# N-acetyltransferase domain-containing protein (PP_2323) in Pseudomonas putida

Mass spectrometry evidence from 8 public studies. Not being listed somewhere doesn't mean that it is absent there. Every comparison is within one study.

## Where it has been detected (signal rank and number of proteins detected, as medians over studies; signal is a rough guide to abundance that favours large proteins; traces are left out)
cultured cells  #1200 of 2100 (8 studies, middle half 1100 to 1300)

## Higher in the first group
Pseudomonas putida KT2440 cells in early exponential growth | 0.2 mM NaF vs no NaF in crcB deletion | 1.8-fold (n=3)

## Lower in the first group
engineered Pseudomonas putida KT2440 strain grown in M9 minimal medium | p-coumarate added to D-alanine and L-malate vs D-alanine and L-malate alone | 2.7-fold (n=3)
Pseudomonas putida KT2440 wild-type strain cultures | acetate vs glucose as carbon source | quantified only in WT glucose (n=3)
Pseudomonas putida KT2440 engineered strain 2595 | 24 h vs 8 h in tubes | 3.7-fold (n=3)
Pseudomonas putida KT2440 cells | 50 uM PQQ vs DMSO, start-phase culture | 3.9-fold (n=4)